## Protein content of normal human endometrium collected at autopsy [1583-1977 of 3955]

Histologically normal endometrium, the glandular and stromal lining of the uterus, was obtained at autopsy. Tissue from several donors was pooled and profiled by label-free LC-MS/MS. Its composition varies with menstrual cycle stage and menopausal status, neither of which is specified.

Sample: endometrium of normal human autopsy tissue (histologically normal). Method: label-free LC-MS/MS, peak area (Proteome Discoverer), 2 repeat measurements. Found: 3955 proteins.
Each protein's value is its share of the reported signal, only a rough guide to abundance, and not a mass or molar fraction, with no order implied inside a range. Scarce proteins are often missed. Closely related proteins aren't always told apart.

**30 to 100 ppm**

| gene | description |
| --- | --- |
| ABCE1 | ATP-binding cassette sub-family E member 1 |
| ABCF1 | ATP-binding cassette sub-family F member 1 |
| ACAA2 | 3-ketoacyl-CoA thiolase, mitochondrial |
| ACAD8 | Isobutyryl-CoA dehydrogenase, mitochondrial |
| ACIN1 | Apoptotic chromatin condensation inducer in the nucleus |
| ACSL3 | Fatty acid CoA ligase Acsl3 |
| ACSS1 | Acetyl-coenzyme A synthetase 2-like, mitochondrial |
| ADD1 | Alpha-adducin |
| ADRM1 | Proteasomal ubiquitin receptor ADRM1 |
| AGK | Acylglycerol kinase, mitochondrial |
| AGO1 | Protein argonaute-1 |
| AGO2 | Protein argonaute-2 |
| AGO3 | Protein argonaute-3 |
| AGO4 | Protein argonaute-4 |
| AGPS | Alkyldihydroxyacetonephosphate synthase, peroxisomal |
| AGT | Angiotensinogen |
| ALKBH7 | Alpha-ketoglutarate-dependent dioxygenase alkB homolog 7, mitochondrial |
| AMPD2 | AMP deaminase 2 |
| ANKFY1 | Rabankyrin-5 |
| ANKHD1 | Ankyrin repeat and KH domain-containing protein 1 |
| ANKRD17 | Ankyrin repeat domain-containing protein 17 |
| AP1G1 | AP-1 complex subunit gamma-1 |
| AP2A1 | AP-2 complex subunit alpha-1 |
| AP2A2 | AP-2 complex subunit alpha-2 |
| AP3B1 | AP-3 complex subunit beta-1 |
| APEH | Acylamino-acid-releasing enzyme |
| API5 | Apoptosis inhibitor 5 |
| APOA2 | Apolipoprotein A-II |
| ARHGEF1 | Rho guanine nucleotide exchange factor 1 |
| ARHGEF7 | Rho guanine nucleotide exchange factor 7 |
| ASMTL | Probable bifunctional dTTP/UTP pyrophosphatase/methyltransferase protein |
| ASPH | Aspartyl/asparaginyl beta-hydroxylase |
| ATG7 | Ubiquitin-like modifier-activating enzyme ATG7 |
| ATL3 | Atlastin-3 |
| ATP5IF1 | ATPase inhibitor, mitochondrial |
| ATP5MF | ATP synthase F(0) complex subunit f, mitochondrial |
| ATP6V1H | V-type proton ATPase subunit H |
| ATXN10 | Ataxin-10 |
| BAG6 | Large proline-rich protein BAG6 |
| BDH2 | Dehydrogenase/reductase SDR family member 6 |
| BLM | RecQ-like DNA helicase BLM |
| BRD4 | Bromodomain-containing protein 4 |
| BSG | Basigin |
| BST2 | Bone marrow stromal antigen 2 |
| C1QC | Complement C1q subcomponent subunit C |
| CAB39 | Calcium-binding protein 39 |
| CAMK2D | Calcium/calmodulin-dependent protein kinase type II subunit delta |
| CAND2 | Cullin-associated NEDD8-dissociated protein 2 |
| CAP2 | Adenylyl cyclase-associated protein 2 |
| CCAR1 | Cell division cycle and apoptosis regulator protein 1 |
| CCS | Copper chaperone for superoxide dismutase |
| CD44 | CD44 antigen |
| CDV3 | Protein CDV3 homolog |
| CHD5 | Chromodomain-helicase-DNA-binding protein 5 |
| CHERP | Calcium homeostasis endoplasmic reticulum protein |
| CHORDC1 | Cysteine and histidine-rich domain-containing protein 1 |
| CHP1 | Calcineurin B homologous protein 1 |
| CIRBP | Cold-inducible RNA-binding protein |
| CLUH | Clustered mitochondria protein homolog |
| CNBP | CCHC-type zinc finger nucleic acid binding protein |
| CNOT1 | CCR4-NOT transcription complex subunit 1 |
| COL12A1 | Collagen alpha-1(XII) chain |
| COL14A1 | Collagen alpha-1(XIV) chain |
| COLGALT1 | Procollagen galactosyltransferase 1 |
| COPG2 | Coatomer subunit gamma-2 |
| CORO1C | Coronin-1C |
| CORO7 | Coronin-7 |
| CPNE1 | Copine-1 |
| CPNE4 | Copine-4 |
| CPNE5 | Copine-5 |
| CPNE6 | Copine-6 |
| CPNE7 | Copine-7 |
| CPNE8 | Copine-8 |
| CPNE9 | Copine-9 |
| CPOX | Oxygen-dependent coproporphyrinogen-III oxidase, mitochondrial |
| CPT1A | Carnitine O-palmitoyltransferase 1, liver isoform |
| CROCC | Rootletin |
| CST3 | Cystatin-C |
| CTBP1 | C-terminal-binding protein 1 |
| CTBP2 | C-terminal-binding protein 2 |
| CUL1 | Cullin-1 |
| DAP3 | Small ribosomal subunit protein mS29 |
| DBN1 | Drebrin |
| DDX21 | Nucleolar RNA helicase 2 |
| DDX4 | Probable ATP-dependent RNA helicase DDX4 |
| DDX42 | ATP-dependent RNA helicase DDX42 |
| DDX46 | Probable ATP-dependent RNA helicase DDX46 |
| DFFA | DNA fragmentation factor subunit alpha |
| DHRS1 | Dehydrogenase/reductase SDR family member 1 |
| DHRS4 | Dehydrogenase/reductase SDR family member 4 |
| DIAPH1 | Protein diaphanous homolog 1 |
| DNAJA2 | DnaJ homolog subfamily A member 2 |
| DNAJC3 | DnaJ homolog subfamily C member 3 |
| DNAJC9 | DnaJ homolog subfamily C member 9 |
| DPM1 | Dolichol-phosphate mannosyltransferase subunit 1 |
| DPYS | Dihydropyrimidinase |
| DSG2 | Desmoglein-2 |
| DUSP23 | Dual specificity protein phosphatase 23 |
| DYNC1LI1 | Cytoplasmic dynein 1 light intermediate chain 1 |
| DYSF | Dysferlin |
| ECI2 | Enoyl-CoA delta isomerase 2 |
| EDC4 | Enhancer of mRNA-decapping protein 4 |
| EHD3 | EH domain-containing protein 3 |
| EIF1 | Eukaryotic translation initiation factor 1 |
| EIF1B | Eukaryotic translation initiation factor 1b |
| EIF2B3 | Translation initiation factor eIF2B subunit gamma |
| EIF3I | Eukaryotic translation initiation factor 3 subunit I |
| EIF3J | Eukaryotic translation initiation factor 3 subunit J |
| EIF4B | Eukaryotic translation initiation factor 4B |
| EIF4G3 | Eukaryotic translation initiation factor 4 gamma 3 |
| ELOC | Elongin-C |
| EPS8L2 | Epidermal growth factor receptor kinase substrate 8-like protein 2 |
| ERO1B | ERO1-like protein beta |
| FAM114A1 | Protein NOXP20 |
| FAM120A | Constitutive coactivator of PPAR-gamma-like protein 1 |
| FAM162A | Protein FAM162A |
| FARP1 | FERM, ARHGEF and pleckstrin domain-containing protein 1 |
| FBLN5 | Fibulin-5 |
| FCGBP | IgGFc-binding protein |
| FCSK | L-fucose kinase |
| FECH | Ferrochelatase, mitochondrial |
| FERMT2 | Fermitin family homolog 2 |
| FERMT3 | Fermitin family homolog 3 |
| FOLR1 | Folate receptor alpha |
| FYN | Tyrosine-protein kinase Fyn |
| GAR1 | H/ACA ribonucleoprotein complex subunit 1 |
| GCN1 | Stalled ribosome sensor GCN1 |
| GGH | Gamma-glutamyl hydrolase |
| GH2 | Growth hormone variant |
| GLA | Alpha-galactosidase A |
| GLDC | Glycine dehydrogenase (decarboxylating), mitochondrial |
| GMFB | Glia maturation factor beta |
| GNAQ | Guanine nucleotide-binding protein G(q) subunit alpha |
| GNG12 | Guanine nucleotide-binding protein G(I)/G(S)/G(O) subunit gamma-12 |
| GNPNAT1 | Glucosamine 6-phosphate N-acetyltransferase |
| GORASP2 | Golgi reassembly-stacking protein 2 |
| GRB2 | Growth factor receptor-bound protein 2 |
| GSPT1 | Eukaryotic peptide chain release factor GTP-binding subunit ERF3A |
| GSTT1 | Glutathione S-transferase theta-1 |
| H1-5 | Histone H1.5 |
| HAT1 | Histone acetyltransferase type B catalytic subunit |
| HCFC1 | Host cell factor 1 |
| HDAC2 | Histone deacetylase 2 |
| HDHD5 | Haloacid dehalogenase-like hydrolase domain-containing 5 |
| HEXIM1 | Protein HEXIM1 |
| HLA-DPA1 | HLA class II histocompatibility antigen, DP alpha 1 chain |
| HLA-F | HLA class I histocompatibility antigen, alpha chain F |
| HMGN2 | Non-histone chromosomal protein HMG-17 |
| HRAS | GTPase HRas |
| HSPA4L | Heat shock 70 kDa protein 4L |
| HSPBP1 | Hsp70-binding protein 1 |
| IPO4 | Importin-4 |
| IRF2BP2 | Interferon regulatory factor 2-binding protein 2 |
| IRF2BPL | Probable E3 ubiquitin-protein ligase IRF2BPL |
| ISG15 | Ubiquitin-like protein ISG15 |
| ISLR | Immunoglobulin superfamily containing leucine-rich repeat protein |
| ITIH2 | Inter-alpha-trypsin inhibitor heavy chain H2 |
| KHDRBS3 | KH domain-containing, RNA-binding, signal transduction-associated protein 3 |
| KPNA3 | Importin subunit alpha-4 |
| KPNA4 | Importin subunit alpha-3 |
| KRT10 | Keratin, type I cytoskeletal 10 |
| KRT13 | Keratin, type I cytoskeletal 13 |
| KRT9 | Keratin, type I cytoskeletal 9 |
| L2HGDH | L-2-hydroxyglutarate dehydrogenase, mitochondrial |
| LAMB2 | Laminin subunit beta-2 |
| LANCL1 | Glutathione S-transferase LANCL1 |
| LGALS7 | Galectin-7 |
| LIN7A | Protein lin-7 homolog A |
| LIN7C | Protein lin-7 homolog C |
| LRP1 | Prolow-density lipoprotein receptor-related protein 1 |
| LRRC1 | Leucine-rich repeat-containing protein 1 |
| LRRFIP1 | Leucine-rich repeat flightless-interacting protein 1 |
| LSM4 | U6 snRNA-associated Sm-like protein LSm4 |
| LSM7 | U6 snRNA-associated Sm-like protein LSm7 |
| LSS | Lanosterol synthase |
| LXN | Latexin |
| LYPLA2 | Acyl-protein thioesterase 2 |
| LZTFL1 | Leucine zipper transcription factor-like protein 1 |
| M6PR | Cation-dependent mannose-6-phosphate receptor |
| MAPK10 | Mitogen-activated protein kinase 10 |
| MAPK14 | Mitogen-activated protein kinase 14 |
| MAPK9 | Mitogen-activated protein kinase 9 |
| MARCKSL1 | MARCKS-related protein |
| MBOAT7 | Membrane-bound acylglycerophosphatidylinositol O-acyltransferase MBOAT7 |
| MCM2 | DNA replication licensing factor MCM2 |
| MCM4 | DNA replication licensing factor MCM4 |
| MCM6 | DNA replication licensing factor MCM6 |
| MECP2 | Methyl-CpG-binding protein 2 |
| MESD | LRP chaperone MESD |
| MGST3 | Glutathione S-transferase 3, mitochondrial |
| MMP2 | 72 kDa type IV collagenase |
| MPI | Mannose-6-phosphate isomerase |
| MRPL12 | Large ribosomal subunit protein bL12m |
| MRPL16 | Large ribosomal subunit protein uL16m |
| MRPL21 | Large ribosomal subunit protein bL21m |
| MRPL44 | Large ribosomal subunit protein mL44 |
| MRPS27 | Small ribosomal subunit protein mS27 |
| MRPS31 | Small ribosomal subunit protein mS31 |
| MRPS7 | Small ribosomal subunit protein uS7m |
| MRTO4 | mRNA turnover protein 4 homolog |
| MSH6 | DNA mismatch repair protein Msh6 |
| MTARC2 | Mitochondrial amidoxime reducing component 2 |
| MTFR1L | Mitochondrial fission regulator 1-like |
| MTPAP | Poly(A) RNA polymerase, mitochondrial |
| MUC1 | Mucin-1 |
| MX1 | Interferon-induced GTP-binding protein Mx1 |
| MX2 | Interferon-induced GTP-binding protein Mx2 |
| MXRA7 | Matrix-remodeling-associated protein 7 |
| MYBBP1A | Myb-binding protein 1A |
| MYDGF | Myeloid-derived growth factor |
| MYG1 | MYG1 exonuclease |
| MYO1C | Unconventional myosin-Ic |
| NARS2 | Asparaginyl-tRNA synthetase |
| NAXD | ATP-dependent (S)-NAD(P)H-hydrate dehydratase |
| NCEH1 | Neutral cholesterol ester hydrolase 1 |
| NDUFA10 | NADH dehydrogenase [ubiquinone] 1 alpha subcomplex subunit 10, mitochondrial |
| NECAP1 | Adaptin ear-binding coat-associated protein 1 |
| NES | Nestin |
| NOL6 | Nucleolar protein 6 |
| NPLOC4 | Nuclear protein localization protein 4 homolog |
| NRAS | GTPase NRas |
| NSF | Vesicle-fusing ATPase |
| NT5C2 | Cytosolic purine 5'-nucleotidase |
| NTPCR | Cancer-related nucleoside-triphosphatase |
| NUBP2 | Cytosolic Fe-S cluster assembly factor NUBP2 |
| NUCB2 | Nucleobindin-2 |
| NUDCD2 | NudC domain-containing protein 2 |
| NUDT3 | Diphosphoinositol polyphosphate phosphohydrolase 1 |
| NUP133 | Nuclear pore complex protein Nup133 |
| NUP160 | Nuclear pore complex protein Nup160 |
| NUP210 | Nuclear pore membrane glycoprotein 210 |
| NUP93 | Nuclear pore complex protein Nup93 |
| NXN | Nucleoredoxin |
| OCLN | Occludin |
| P4HA1 | Prolyl 4-hydroxylase subunit alpha-1 |
| P4HA2 | Prolyl 4-hydroxylase subunit alpha-2 |
| PABPN1 | Polyadenylate-binding protein 2 |
| PAK1 | Serine/threonine-protein kinase PAK 1 |
| PAPSS2 | Bifunctional 3'-phosphoadenosine 5'-phosphosulfate synthase 2 |
| PARP9 | Protein mono-ADP-ribosyltransferase PARP9 |
| PARVA | Alpha-parvin |
| PAWR | PRKC apoptosis WT1 regulator protein |
| PBDC1 | Protein PBDC1 |
| PCK1 | Phosphoenolpyruvate carboxykinase, cytosolic [GTP] |
| PCNA | Proliferating cell nuclear antigen |
| PCYT1A | Choline-phosphate cytidylyltransferase A |
| PDCD4 | Programmed cell death protein 4 |
| PDLIM5 | PDZ and LIM domain protein 5 |
| PDPR | Pyruvate dehydrogenase phosphatase regulatory subunit, mitochondrial |
| PDS5B | Sister chromatid cohesion protein PDS5 homolog B |
| PELP1 | Proline-, glutamic acid- and leucine-rich protein 1 |
| PFAS | Phosphoribosylformylglycinamidine synthase |
| PHYHD1 | Phytanoyl-CoA dioxygenase domain-containing protein 1 |
| PIN1 | Peptidyl-prolyl cis-trans isomerase NIMA-interacting 1 |
| PIP4K2C | Phosphatidylinositol 5-phosphate 4-kinase type-2 gamma |
| PITHD1 | PITH domain-containing protein 1 |
| PLOD3 | Multifunctional procollagen lysine hydroxylase and glycosyltransferase LH3 |
| PMPCA | Mitochondrial-processing peptidase subunit alpha |
| PMPCB | Mitochondrial-processing peptidase subunit beta |
| POLR1G | DNA-directed RNA polymerase I subunit RPA34 |
| PPME1 | Protein phosphatase methylesterase 1 |
| PPP1R14A | Protein phosphatase 1 regulatory subunit 14A |
| PPP1R7 | Protein phosphatase 1 regulatory subunit 7 |
| PPP3CB | Serine/threonine-protein phosphatase 2B catalytic subunit beta isoform |
| PPP3R1 | Calcineurin subunit B type 1 |
| PPP4C | Serine/threonine-protein phosphatase 4 catalytic subunit |
| PRMT5 | Protein arginine N-methyltransferase 5 |
| PRPF6 | Pre-mRNA-processing factor 6 |
| PRPSAP2 | Phosphoribosyl pyrophosphate synthase-associated protein 2 |
| PSAT1 | Phosphoserine aminotransferase |
| PSMB7 | Proteasome subunit beta type-7 |
| PSMD8 | 26S proteasome non-ATPase regulatory subunit 8 |
| PSME3 | Proteasome activator complex subunit 3 |
| PSMG1 | Proteasome assembly chaperone 1 |
| PSMG3 | Proteasome assembly chaperone 3 |
| PTBP2 | Polypyrimidine tract-binding protein 2 |
| PTBP3 | Polypyrimidine tract-binding protein 3 |
| PWP2 | Periodic tryptophan protein 2 homolog |
| PYCARD | Apoptosis-associated speck-like protein containing a CARD |
| PYCR1 | Pyrroline-5-carboxylate reductase 1, mitochondrial |
| PYM1 | Partner of Y14 and mago |
| RAD21 | Double-strand-break repair protein rad21 homolog |
| RAD23A | UV excision repair protein RAD23 homolog A |
| RANGAP1 | Ran GTPase-activating protein 1 |
| RAVER1 | Ribonucleoprotein PTB-binding 1 |
| RBM4 | RNA-binding protein 4 |
| RCN3 | Reticulocalbin-3 |
| RDH13 | Retinol dehydrogenase 13 |
| RDH14 | Retinol dehydrogenase 14 |
| RECQL | ATP-dependent DNA helicase Q1 |
| RELA | Transcription factor p65 |
| RFC4 | Replication factor C subunit 4 |
| RHOT1 | Mitochondrial Rho GTPase 1 |
| RING1 | E3 ubiquitin-protein ligase RING1 |
| RIPK1 | Receptor-interacting serine/threonine-protein kinase 1 |
| ROCK1 | Rho-associated protein kinase 1 |
| RPL3L | Ribosomal protein uL3-like |
| RPRD1B | Regulation of nuclear pre-mRNA domain-containing protein 1B |
| RPS23 | Small ribosomal subunit protein uS12 |
| RPS6KA1 | Ribosomal protein S6 kinase alpha-1 |
| RPS6KA3 | Ribosomal protein S6 kinase alpha-3 |
| RRS1 | Ribosome biogenesis regulatory protein homolog |
| RSL1D1 | Ribosomal L1 domain-containing protein 1 |
| RSU1 | Ras suppressor protein 1 |
| RUFY1 | RUN and FYVE domain-containing protein 1 |
| SAFB2 | Scaffold attachment factor B2 |
| SAR1A | Small COPII coat GTPase SAR1A |
| SAR1B | Small COPII coat GTPase SAR1B |
| SARS2 | Serine--tRNA ligase, mitochondrial |
| SCRN2 | Secernin-2 |
| SELENOH | Selenoprotein H |
| SELENOM | Selenoprotein M |
| SERPINF1 | Pigment epithelium-derived factor |
| SERPING1 | Plasma protease C1 inhibitor |
| SFXN1 | Sideroflexin-1 |
| SGPL1 | Sphingosine-1-phosphate lyase 1 |
| SGTA | Small glutamine-rich tetratricopeptide repeat-containing protein alpha |
| SH3BGRL2 | SH3 domain-binding glutamic acid-rich-like protein 2 |
| SH3GL1 | Endophilin-A2 |
| SH3GLB1 | Endophilin-B1 |
| SHTN1 | Shootin-1 |
| SLC25A1 | Tricarboxylate transport protein, mitochondrial |
| SLC25A23 | Mitochondrial adenyl nucleotide antiporter SLC25A23 |
| SLC25A25 | Mitochondrial adenyl nucleotide antiporter SLC25A25 |
| SLFN5 | Schlafen family member 5 |
| SMAP1 | Stromal membrane-associated protein 1 |
| SMARCA5 | SWI/SNF-related matrix-associated actin-dependent regulator of chromatin subfamily A member 5 |
| SMC3 | Structural maintenance of chromosomes protein 3 |
| SMG1 | Serine/threonine-protein kinase SMG1 |
| SMPDL3B | Acid sphingomyelinase-like phosphodiesterase 3b |
| SNRNP40 | U5 small nuclear ribonucleoprotein 40 kDa protein |
| SNRPA | U1 small nuclear ribonucleoprotein A |
| SNRPGP15 | Putative small nuclear ribonucleoprotein G-like protein 15 |
| SNX5 | Sorting nexin-5 |
| SP140L | Nuclear body protein SP140-like protein |
| SPARC | SPARC |
| SPCS3 | Signal peptidase complex subunit 3 |
| SPTB | Spectrin beta chain, erythrocytic |
| SRC | Proto-oncogene tyrosine-protein kinase Src |
| SRP68 | Signal recognition particle subunit SRP68 |
| SRRM1 | Serine/arginine repetitive matrix protein 1 |
| SRSF6 | Serine/arginine-rich splicing factor 6 |
| STAU1 | Double-stranded RNA-binding protein Staufen homolog 1 |
| STK24 | Serine/threonine-protein kinase 24 |
| STK25 | Serine/threonine-protein kinase 25 |
| STK26 | Serine/threonine-protein kinase 26 |
| SUMF1 | Formylglycine-generating enzyme |
| SYK | Tyrosine-protein kinase SYK |
| TBL2 | Transducin beta-like protein 2 |
| TBRG4 | FAST kinase domain-containing protein 4 |
| TCEAL3 | Transcription elongation factor A protein-like 3 |
| TCOF1 | Treacle protein |
| TFAM | Transcription factor A, mitochondrial |
| TGM2 | Protein-glutamine gamma-glutamyltransferase 2 |
| THNSL1 | Threonine synthase-like 1 |
| THY1 | Thy-1 membrane glycoprotein |
| TM9SF2 | Transmembrane 9 superfamily member 2 |
| TMED10 | Transmembrane emp24 domain-containing protein 10 |
| TMED7 | Transmembrane emp24 domain-containing protein 7 |
| TMED9 | Transmembrane emp24 domain-containing protein 9 |
| TNFAIP2 | Tumor necrosis factor alpha-induced protein 2 |
| TNKS1BP1 | 182 kDa tankyrase-1-binding protein |
| TNPO2 | Transportin-2 |
| TOMM70 | Mitochondrial import receptor subunit TOM70 |
| TOP2A | DNA topoisomerase 2-alpha |
| TPSAB1 | Tryptase alpha/beta-1 |
| TRIM2 | Tripartite motif-containing protein 2 |
| TRMT6 | tRNA (adenine(58)-N(1))-methyltransferase non-catalytic subunit TRM6 |
| TSFM | Elongation factor Ts, mitochondrial |
| TSNAX | Translin-associated protein X |
| TWF1 | Twinfilin-1 |
| U2AF1 | Splicing factor U2AF 35 kDa subunit |
| UBE2E2 | Ubiquitin-conjugating enzyme E2 E2 |
| UBE2H | Ubiquitin-conjugating enzyme E2 H |
| UBE2K | Ubiquitin-conjugating enzyme E2 K |
| UBL4A | Ubiquitin-like protein 4A |
| UBQLN1 | Ubiquilin-1 |
| UBQLN2 | Ubiquilin-2 |
| UBXN1 | UBX domain-containing protein 1 |
| UBXN7 | UBX domain-containing protein 7 |
| UCHL5 | Ubiquitin carboxyl-terminal hydrolase isozyme L5 |
| UQCRFS1P1 | Putative cytochrome b-c1 complex subunit Rieske-like protein 1 |
| USP7 | Ubiquitin carboxyl-terminal hydrolase 7 |
| VAMP8 | Vesicle-associated membrane protein 8 |
| VPS4B | Vacuolar protein sorting-associated protein 4B |
| VTA1 | Vacuolar protein sorting-associated protein VTA1 homolog |
| WDR77 | Methylosome protein WDR77 |
| WDR82 | WD repeat-containing protein 82 |
| XPO5 | Exportin-5 |
| XPO7 | Exportin-7 |
| XPR1 | Solute carrier family 53 member 1 |
| YES1 | Tyrosine-protein kinase Yes |
| ZNF428 | Zinc finger protein 428 |
| ZNF512 | Zinc finger protein 512 |
| ZYX | Zyxin |